== Coenzyme Q6 ==

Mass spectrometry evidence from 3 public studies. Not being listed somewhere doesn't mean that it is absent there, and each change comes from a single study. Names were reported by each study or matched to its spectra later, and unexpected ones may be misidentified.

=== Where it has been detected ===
CD8+ T cells (Mus musculus): 1 study

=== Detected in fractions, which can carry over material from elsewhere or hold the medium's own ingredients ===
skeletal muscle, mitochondria (Mus musculus): 1 study

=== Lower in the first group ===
bone marrow-derived macrophages from mice | LPS plus IFNγ vs untreated | 3.2× (n=4)